== SELENBP1 Methanethiol oxidase, Macaca fascicularis ==

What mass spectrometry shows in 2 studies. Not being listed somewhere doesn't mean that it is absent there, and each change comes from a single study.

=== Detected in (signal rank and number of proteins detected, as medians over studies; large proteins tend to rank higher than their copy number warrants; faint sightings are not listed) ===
* spinal cord	no. 250 of 5200 (1 study)
* cerebral cortex	no. 1200 of 5300 (1 study)

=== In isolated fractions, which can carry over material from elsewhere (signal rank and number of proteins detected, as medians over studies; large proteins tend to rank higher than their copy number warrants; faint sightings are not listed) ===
* cerebral cortex, synaptosomes	no. 910 of 7900 (1 study)